PDGFRB – Platelet-derived growth factor receptor beta, Felis catus [A0ABI7YSN9]

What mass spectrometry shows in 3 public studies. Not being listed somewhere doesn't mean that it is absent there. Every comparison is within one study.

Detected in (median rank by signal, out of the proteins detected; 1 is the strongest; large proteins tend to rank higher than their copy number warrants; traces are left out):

  connective tissue | #650 of 1800 (1 study)
  blood serum | #740 of 1600 (1 study)
  renal medulla | #970 of 2400 (1 study)
  renal cortex | #1500 of 2600 (1 study)